== CCT7 T-complex protein 1 subunit eta in Drosophila melanogaster ==

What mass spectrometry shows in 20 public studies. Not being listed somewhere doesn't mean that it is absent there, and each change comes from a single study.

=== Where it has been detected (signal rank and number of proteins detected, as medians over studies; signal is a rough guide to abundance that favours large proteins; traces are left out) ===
• embryo: #52 of 1600 (1 study)
• S2R+ cells: #95 of 4200 (1 study)
• S2 cells (Drosophila melanogaster with Cricket paralysis virus): #82 of 1400 (1 study)
• S2 cells: #82 of 1400 (1 study)
• testis: #220 of 5700 (1 study)
• trachea: #140 of 700 (1 study)
• prepupa: #580 of 6900 (1 study)
• flight muscle: #420 of 2200 (1 study)
• larva: #640 of 5100 (2 studies, 520 to 770)
• midgut: #360 of 1400 (3 studies, 360 to 490)
• whole body: #820 of 4300 (2 studies, 540 to 1100)
• head: #1200 of 5300 (3 studies, 600 to 1500)

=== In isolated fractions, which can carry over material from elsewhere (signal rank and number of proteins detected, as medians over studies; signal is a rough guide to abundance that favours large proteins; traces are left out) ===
• S2 cells, lipid droplets: #150 of 4100 (1 study)
• brain, mitochondria: #260 of 2000 (1 study)

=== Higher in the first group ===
• P. entomophila infection (16 h) vs uninfected, in dissected guts of adult male Drosophila melanogaster: 1.8x (n=5)
• P. entomophila infection (16 h) vs uninfected, in dissected guts of adult female Drosophila melanogaster: 2.2x (n=5)

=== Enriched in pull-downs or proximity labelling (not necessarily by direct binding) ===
• anti-dCoREST pull-down vs IgG control, in anti-dCoREST pull-downs from nuclear extracts of Drosophila melanogaster S2 cells: 14x (n=4)
• hangover-GFP anti-GFP IP vs untagged control anti-GFP IP, in nuclear extracts of Drosophila S2 cells: 4x (n=3)

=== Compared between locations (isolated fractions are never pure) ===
• jump muscle vs flight muscle, in Drosophila melanogaster: 1.5x higher (n=2)